Title: fadD5 (Probable fatty-acid-CoA ligase FadD5 (Fatty-acid-CoA synthetase) (Fatty-acid-CoA synthase)) in Mycobacterium tuberculosis

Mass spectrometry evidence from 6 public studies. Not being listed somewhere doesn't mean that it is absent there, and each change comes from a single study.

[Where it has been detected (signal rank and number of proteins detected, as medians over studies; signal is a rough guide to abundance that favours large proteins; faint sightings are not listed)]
- cultured cells | #780 of 2500 (6 studies, 560 to 1300)

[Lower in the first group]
- corramycin (0.125x MIC, 5 d) vs DMSO, in Mycobacterium tuberculosis H37Ra cells grown in 7H9 medium with OADC: 2.8-fold (n=4)
- streptomycin and telaprevir vs streptomycin alone, in cell pellets of Mycobacterium tuberculosis cultures: 1.6-fold (n=3)